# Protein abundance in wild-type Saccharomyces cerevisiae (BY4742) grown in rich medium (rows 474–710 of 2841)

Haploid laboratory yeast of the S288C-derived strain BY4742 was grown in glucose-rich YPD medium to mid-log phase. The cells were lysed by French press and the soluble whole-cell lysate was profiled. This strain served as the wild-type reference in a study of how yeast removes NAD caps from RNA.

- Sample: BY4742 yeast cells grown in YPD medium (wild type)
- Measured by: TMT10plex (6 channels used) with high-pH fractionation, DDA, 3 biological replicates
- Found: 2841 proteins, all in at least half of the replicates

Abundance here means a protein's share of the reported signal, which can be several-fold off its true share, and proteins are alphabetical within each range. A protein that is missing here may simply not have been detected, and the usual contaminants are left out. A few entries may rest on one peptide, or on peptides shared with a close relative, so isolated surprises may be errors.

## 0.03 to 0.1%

- ABP140
- ACO2
- ACS1
- ADE16
- AGX1
- AHA1
- AIM17
- AIM9
- ALD3
- AMD1
- APE1
- APT1
- ARG1
- ARG7
- ARI1
- ARO10
- ARP3
- ATP5
- BCY1
- BDH1
- BGL2
- BMH1
- BNA3
- CCT4
- CDC12
- CIR1
- CIS3
- CLC1
- COQ5
- COR1
- CPA1
- CSE1
- CTR9
- CTT1
- CWH41
- CYM1
- DBP10
- DCS1
- DCS2
- DIM1
- DIS3
- DLD2
- DST1
- ECM14
- ECM33
- ECM4
- EFM5
- EGD1
- EIS1
- ELP3
- ETT1
- FCY1
- FKS1
- FPR3
- FSH1
- FUR1
- GCS1
- GCV1
- GCV2
- GDA1
- GDH3
- GFA1
- GLC3
- GND2
- GRE3
- GSY2
- HAS1
- HCA4
- HEM1
- HEM12
- HHO1
- HMT1
- HOM3
- HRI1
- IDH1
- IDP2
- IMD3
- KES1
- KGD2
- KRE33
- KRR1
- LEU9
- LHS1
- LSG1
- LSP1
- LTV1
- MAK11
- MAP2
- MAS2
- MDH1
- MEF1
- MET5
- MET7
- MMF1
- MRD1
- MRI1
- MRT4
- MSC1
- MTR10
- MVD1
- NAN1
- NFU1
- NIF3
- NIT3
- NMD3
- NMT1
- NOG2
- NOP2
- NOP4
- NOP53
- NPL3
- NQM1
- NTF2
- PET9
- PHO3
- PIL1
- PLP2
- POL5
- PRE4
- PRE9
- PRO1
- PRP43
- PRS1
- PTC2
- PUP1
- PUS4
- PYC1
- QNS1
- RBG1
- RBK1
- RDI1
- RET1
- RET2
- RFS1
- RIB3
- RIB4
- RLP7
- RMT2
- RPA43
- RPA49
- RPC40
- RPE1
- RPL19A
- RPL23A
- RPL32
- RPL37A
- RPL4A
- RPN11
- RPN12
- RPN3
- RPN6
- RPN7
- RPO31
- RPP1B
- RPP2B
- RPS10B
- RPS1A
- RPS23A
- RPS25B
- RPT3
- RPT5
- RPT6
- RRB1
- RSP5
- RTT10
- RVB1
- SCL1
- SCW4
- SDH1
- SEC13
- SHS1
- SKI2
- SLA2
- SMM1
- SOD1
- SOD2
- SOL3
- SOL4
- SPB1
- SPE2
- SPT5
- SRO9
- SRP1
- SRP68
- SRV2
- STE23
- TAN1
- TCP1
- TDA10
- THR1
- TIF35
- TIF6
- TKL2
- TMT1
- TOM70
- TOP2
- TPD3
- TPM2
- TPS3
- TRM10
- TRM11
- TRP4
- TUB2
- TUP1
- UBP14
- UBP2
- UBP6
- UTP10
- UTP25
- VMA10
- VPS74
- VTC3
- YAR1
- YBL036C
- YBL055C
- YBR053C
- YBR056W
- YGP1
- YGR054W
- YGR130C
- YGR201C
- YGR210C
- YJR096W
- YJR142W
- YKL033W-A
- YKR018C
- YKT6
- YLR179C
- YMR196W
- YMR315W
- YNK1
- YOR283W
- YPL225W
- YPR127W
- YSA1
- YTM1
- ZEO1